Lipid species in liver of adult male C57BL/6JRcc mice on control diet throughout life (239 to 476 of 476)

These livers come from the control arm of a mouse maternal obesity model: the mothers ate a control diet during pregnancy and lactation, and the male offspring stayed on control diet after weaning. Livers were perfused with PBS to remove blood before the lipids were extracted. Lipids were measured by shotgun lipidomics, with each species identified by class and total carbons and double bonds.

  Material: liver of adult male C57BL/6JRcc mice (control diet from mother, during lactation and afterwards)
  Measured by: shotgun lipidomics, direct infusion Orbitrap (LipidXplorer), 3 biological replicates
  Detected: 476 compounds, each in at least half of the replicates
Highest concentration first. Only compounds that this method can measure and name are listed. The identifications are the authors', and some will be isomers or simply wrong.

{"molecule": "DG 30:0", "seen in": "3/3"}
{"molecule": "PA 36:5", "seen in": "3/3"}
{"molecule": "TG 55:4", "seen in": "3/3"}
{"molecule": "SM 18:1;O2/26:1", "seen in": "3/3"}
{"molecule": "SM with a 16:1 acyl chain", "seen in": "3/3"}
{"molecule": "Hex2Cer 18:1;O2/22:0", "seen in": "3/3"}
{"molecule": "PE 42:5", "seen in": "3/3"}
{"molecule": "PE 32:0", "seen in": "3/3"}
{"molecule": "PE 36:6", "seen in": "3/3"}
{"molecule": "Hex2Cer 18:1;O2/18:2", "seen in": "3/3"}
{"molecule": "PC 30:1", "seen in": "3/3"}
{"molecule": "MG 14:2", "seen in": "3/3"}
{"molecule": "PG 38:6", "seen in": "3/3"}
{"molecule": "TG 44:1", "seen in": "3/3"}
{"molecule": "CE 20:2", "seen in": "3/3"}
{"molecule": "TG 62:11", "seen in": "3/3"}
{"molecule": "SM with a 26:2 acyl chain", "seen in": "3/3"}
{"molecule": "TG 44:0", "seen in": "3/3"}
{"molecule": "TG 49:10", "seen in": "3/3"}
{"molecule": "PE O-40:4", "seen in": "3/3"}
{"molecule": "TG 40:1", "seen in": "3/3"}
{"molecule": "CE 14:0", "seen in": "3/3"}
{"molecule": "TG 42:1", "seen in": "3/3"}
{"molecule": "TG 60:3", "seen in": "3/3"}
{"molecule": "PC 32:3", "seen in": "3/3"}
{"molecule": "TG 60:5", "seen in": "3/3"}
{"molecule": "PE O-40:5", "seen in": "3/3"}
{"molecule": "TG 40:0", "seen in": "3/3"}
{"molecule": "PE O-40:6", "seen in": "3/3"}
{"molecule": "CAR 14:0;OH", "seen in": "3/3"}
{"molecule": "CE 22:1", "seen in": "3/3"}
{"molecule": "LPC 20:0", "seen in": "3/3"}
{"molecule": "DG 30:1", "seen in": "3/3"}
{"molecule": "TG 56:1", "seen in": "3/3"}
{"molecule": "DG 40:2", "seen in": "3/3"}
{"molecule": "PE O-40:7", "seen in": "3/3"}
{"molecule": "PG 40:6", "seen in": "3/3"}
{"molecule": "Cer 18:1;O2/18:0", "seen in": "3/3"}
{"molecule": "TG 60:4", "seen in": "3/3"}
{"molecule": "LPC 18:3", "seen in": "3/3"}
{"molecule": "PC O-36:1", "seen in": "3/3"}
{"molecule": "DG 36:0", "seen in": "3/3"}
{"molecule": "TG 45:1", "seen in": "3/3"}
{"molecule": "DG 40:6", "seen in": "3/3"}
{"molecule": "DG 40:7", "seen in": "3/3"}
{"molecule": "PE O-38:7", "seen in": "3/3"}
{"molecule": "TG 46:3", "seen in": "3/3"}
{"molecule": "Hex2Cer 18:1;O2/18:1", "seen in": "3/3"}
{"molecule": "TG 50:6", "seen in": "3/3"}
{"molecule": "MG 12:0", "seen in": "3/3"}
{"molecule": "PE 42:4", "seen in": "3/3"}
{"molecule": "TG 62:12", "seen in": "3/3"}
{"molecule": "TG 58:11", "seen in": "3/3"}
{"molecule": "LPC 20:1", "seen in": "3/3"}
{"molecule": "TG 49:0", "seen in": "3/3"}
{"molecule": "HexCer 18:1;O2/22:2", "seen in": "3/3"}
{"molecule": "DG 36:5", "seen in": "3/3"}
{"molecule": "CE 20:0", "seen in": "3/3"}
{"molecule": "PC 44:6", "seen in": "3/3"}
{"molecule": "PE 34:4", "seen in": "3/3"}
{"molecule": "TG 57:7", "seen in": "3/3"}
{"molecule": "LPE 22:5", "seen in": "3/3"}
{"molecule": "TG 42:0", "seen in": "3/3"}
{"molecule": "MG 16:2", "seen in": "3/3"}
{"molecule": "LPE 16:1", "seen in": "3/3"}
{"molecule": "TG 44:2", "seen in": "3/3"}
{"molecule": "SM 18:1;O2/14:0", "seen in": "3/3"}
{"molecule": "TG 41:1", "seen in": "3/3"}
{"molecule": "DG 28:0", "seen in": "3/3"}
{"molecule": "LPC 20:5", "seen in": "3/3"}
{"molecule": "TG 45:0", "seen in": "3/3"}
{"molecule": "LPC 20:2", "seen in": "3/3"}
{"molecule": "HexCer 18:0;O2/20:3", "seen in": "3/3"}
{"molecule": "MG 16:3", "seen in": "3/3"}
{"molecule": "MG 20:1", "seen in": "3/3"}
{"molecule": "SM 18:1;O2/18:1", "seen in": "3/3"}
{"molecule": "PE 32:2", "seen in": "3/3"}
{"molecule": "MG 20:0", "seen in": "3/3"}
{"molecule": "LPC 24:1", "seen in": "3/3"}
{"molecule": "PE 40:2", "seen in": "3/3"}
{"molecule": "LPE 20:3", "seen in": "3/3"}
{"molecule": "Hex2Cer 18:1;O2/16:1", "seen in": "3/3"}
{"molecule": "Hex2Cer 18:1;O2/16:0", "seen in": "3/3"}
{"molecule": "Hex2Cer 18:1;O2/24:0", "seen in": "2/3"}
{"molecule": "PA 38:2", "seen in": "3/3"}
{"molecule": "PE 38:8", "seen in": "2/3"}
{"molecule": "SM with a 14:1 acyl chain", "seen in": "3/3"}
{"molecule": "TG 58:1", "seen in": "3/3"}
{"molecule": "Hex2Cer 18:1;O2/20:2", "seen in": "3/3"}
{"molecule": "TG 43:10", "seen in": "3/3"}
{"molecule": "PE O-36:1", "seen in": "3/3"}
{"molecule": "PA 38:1", "seen in": "3/3"}
{"molecule": "MG 16:4", "seen in": "3/3"}
{"molecule": "MG 24:4", "seen in": "3/3"}
{"molecule": "DG 40:5", "seen in": "3/3"}
{"molecule": "TG 60:2", "seen in": "3/3"}
{"molecule": "CE 22:3", "seen in": "3/3"}
{"molecule": "PC O-40:5", "seen in": "2/3"}
{"molecule": "CE 24:4", "seen in": "3/3"}
{"molecule": "TG 42:2", "seen in": "3/3"}
{"molecule": "DG 40:1", "seen in": "3/3"}
{"molecule": "TG 55:3", "seen in": "3/3"}
{"molecule": "PG 40:5", "seen in": "3/3"}
{"molecule": "CE 24:1", "seen in": "3/3"}
{"molecule": "CE 22:0", "seen in": "3/3"}
{"molecule": "PC 44:7", "seen in": "3/3"}
{"molecule": "DG 34:4", "seen in": "3/3"}
{"molecule": "DG 40:3", "seen in": "3/3"}
{"molecule": "PE O-36:2", "seen in": "3/3"}
{"molecule": "LPE 22:4", "seen in": "3/3"}
{"molecule": "CE 22:4", "seen in": "2/3"}
{"molecule": "TG 57:6", "seen in": "3/3"}
{"molecule": "PE 28:0", "seen in": "3/3"}
{"molecule": "PA 34:4", "seen in": "3/3"}
{"molecule": "MG 14:1", "seen in": "3/3"}
{"molecule": "TG 62:13", "seen in": "3/3"}
{"molecule": "TG 51:10", "seen in": "2/3"}
{"molecule": "PG 30:0", "seen in": "3/3"}
{"molecule": "PC O-40:3", "seen in": "2/3"}
{"molecule": "HexCer 18:1;O2/20:2", "seen in": "3/3"}
{"molecule": "CE 24:0", "seen in": "3/3"}
{"molecule": "PE O-40:8", "seen in": "3/3"}
{"molecule": "TG 61:8", "seen in": "3/3"}
{"molecule": "TG 47:3", "seen in": "3/3"}
{"molecule": "PG 40:7", "seen in": "3/3"}
{"molecule": "Hex2Cer 18:1;O2/20:0", "seen in": "3/3"}
{"molecule": "LPE 20:1", "seen in": "2/3"}
{"molecule": "PA 42:1", "seen in": "2/3"}
{"molecule": "PG 38:2", "seen in": "3/3"}
{"molecule": "LPC 22:1", "seen in": "3/3"}
{"molecule": "Hex2Cer 18:1;O2/20:1", "seen in": "3/3"}
{"molecule": "DG 38:0", "seen in": "3/3"}
{"molecule": "Hex2Cer 18:1;O2/22:1", "seen in": "3/3"}
{"molecule": "HexCer 18:1;O2/20:1", "seen in": "3/3"}
{"molecule": "TG 61:7", "seen in": "3/3"}
{"molecule": "TG 47:5", "seen in": "3/3"}
{"molecule": "CE 22:2", "seen in": "3/3"}
{"molecule": "TG 56:10", "seen in": "3/3"}
{"molecule": "DG 40:4", "seen in": "3/3"}
{"molecule": "Hex2Cer 18:1;O2/18:0", "seen in": "3/3"}
{"molecule": "TG 57:5", "seen in": "3/3"}
{"molecule": "PG 32:2", "seen in": "3/3"}
{"molecule": "TG 44:3", "seen in": "3/3"}
{"molecule": "PE 40:1", "seen in": "3/3"}
{"molecule": "Hex2Cer 18:1;O2/22:2", "seen in": "3/3"}
{"molecule": "CE 24:3", "seen in": "3/3"}
{"molecule": "TG 57:2", "seen in": "3/3"}
{"molecule": "HexCer 18:0;O2/18:2", "seen in": "3/3"}
{"molecule": "DG 42:2", "seen in": "3/3"}
{"molecule": "TG 57:1", "seen in": "3/3"}
{"molecule": "Hex2Cer 18:1;O2/16:2", "seen in": "3/3"}
{"molecule": "TG 43:0", "seen in": "3/3"}
{"molecule": "PA 40:1", "seen in": "2/3"}
{"molecule": "DG 32:3", "seen in": "3/3"}
{"molecule": "HexCer 18:1;O2/14:2", "seen in": "3/3"}
{"molecule": "DG 30:2", "seen in": "3/3"}
{"molecule": "DG 42:1", "seen in": "3/3"}
{"molecule": "TG 45:2", "seen in": "3/3"}
{"molecule": "LPC O-16:1", "seen in": "3/3"}
{"molecule": "DG 38:7", "seen in": "3/3"}
{"molecule": "DG 40:0", "seen in": "3/3"}
{"molecule": "SM with a 20:3 acyl chain", "seen in": "2/3"}
{"molecule": "TG 37:1", "seen in": "3/3"}
{"molecule": "LPC 16:2", "seen in": "3/3"}
{"molecule": "TG 49:4", "seen in": "2/3"}
{"molecule": "Cer 18:1;O2/26:0", "seen in": "3/3"}
{"molecule": "TG 39:2", "seen in": "3/3"}
{"molecule": "LPC O-16:0", "seen in": "3/3"}
{"molecule": "TG 53:1", "seen in": "2/3"}
{"molecule": "TG 39:1", "seen in": "3/3"}
{"molecule": "TG 59:8", "seen in": "2/3"}
{"molecule": "PE 42:3", "seen in": "2/3"}
{"molecule": "LPC O-18:1", "seen in": "3/3"}
{"molecule": "SM with a 16:3 acyl chain", "seen in": "3/3"}
{"molecule": "LPC O-18:2", "seen in": "3/3"}
{"molecule": "TG 41:2", "seen in": "2/3"}
{"molecule": "CAR 18:1;OH", "seen in": "3/3"}
{"molecule": "TG 59:7", "seen in": "3/3"}
{"molecule": "TG 59:2", "seen in": "2/3"}
{"molecule": "HexCer 18:0;O2/16:1", "seen in": "3/3"}
{"molecule": "TG 54:11", "seen in": "3/3"}
{"molecule": "Cer 18:1;O2/28:1", "seen in": "3/3"}
{"molecule": "TG 62:14", "seen in": "3/3"}
{"molecule": "LPC O-18:3", "seen in": "3/3"}
{"molecule": "TG 37:3", "seen in": "3/3"}
{"molecule": "HexCer 18:1;O2/26:0", "seen in": "2/3"}
{"molecule": "TG 61:10", "seen in": "3/3"}
{"molecule": "HexCer 18:1;O2/16:1", "seen in": "3/3"}
{"molecule": "LPC 22:3", "seen in": "3/3"}
{"molecule": "TG 54:9", "seen in": "3/3"}
{"molecule": "PE O-34:2", "seen in": "2/3"}
{"molecule": "LPC 18:4", "seen in": "2/3"}
{"molecule": "TG 55:1", "seen in": "3/3"}
{"molecule": "CAR 16:1;OH", "seen in": "3/3"}
{"molecule": "TG 61:9", "seen in": "3/3"}
{"molecule": "CAR 18:1", "seen in": "3/3"}
{"molecule": "CAR 16:0", "seen in": "3/3"}
{"molecule": "TG 37:0", "seen in": "3/3"}
{"molecule": "TG 39:3", "seen in": "3/3"}
{"molecule": "CAR 16:0;OH", "seen in": "3/3"}
{"molecule": "TG 37:2", "seen in": "3/3"}
{"molecule": "HexCer 18:0;O2/16:0", "seen in": "2/3"}
{"molecule": "TG 51:0", "seen in": "2/3"}
{"molecule": "TG 41:0", "seen in": "2/3"}
{"molecule": "TG 59:3", "seen in": "3/3"}
{"molecule": "CAR 18:0", "seen in": "3/3"}
{"molecule": "TG 57:3", "seen in": "2/3"}
{"molecule": "LPC O-20:1", "seen in": "3/3"}
{"molecule": "TG 60:14", "seen in": "3/3"}
{"molecule": "PG 30:1", "seen in": "2/3"}
{"molecule": "TG 56:0", "seen in": "2/3"}
{"molecule": "Cer 18:1;O2/26:1", "seen in": "2/3"}
{"molecule": "PE 30:1", "seen in": "2/3"}
{"molecule": "TG 55:0", "seen in": "2/3"}
{"molecule": "TG 60:1", "seen in": "2/3"}
{"molecule": "TG 60:13", "seen in": "2/3"}
{"molecule": "TG 57:0", "seen in": "3/3"}
{"molecule": "TG 59:1", "seen in": "3/3"}
{"molecule": "TG 52:12", "seen in": "2/3"}
{"molecule": "TG 53:0", "seen in": "2/3"}
{"molecule": "CAR 14:0", "seen in": "3/3"}
{"molecule": "TG 59:6", "seen in": "3/3"}
{"molecule": "TG 37:5", "seen in": "3/3"}
{"molecule": "TG 43:2", "seen in": "2/3"}
{"molecule": "CAR 18:0;OH", "seen in": "3/3"}
{"molecule": "CAR 18:2;OH", "seen in": "3/3"}
{"molecule": "TG 37:4", "seen in": "2/3"}
{"molecule": "Cer 18:1;O2/20:1", "seen in": "2/3"}
{"molecule": "TG 39:4", "seen in": "2/3"}
{"molecule": "CAR 18:2", "seen in": "3/3"}
{"molecule": "TG 45:5", "seen in": "2/3"}
{"molecule": "TG 39:5", "seen in": "3/3"}
{"molecule": "TG 43:1", "seen in": "2/3"}
{"molecule": "CAR 16:1", "seen in": "3/3"}
{"molecule": "CAR 20:0;OH", "seen in": "3/3"}
{"molecule": "CAR 20:0", "seen in": "3/3"}
{"molecule": "CAR 20:1;OH", "seen in": "3/3"}
{"molecule": "CAR 20:1", "seen in": "3/3"}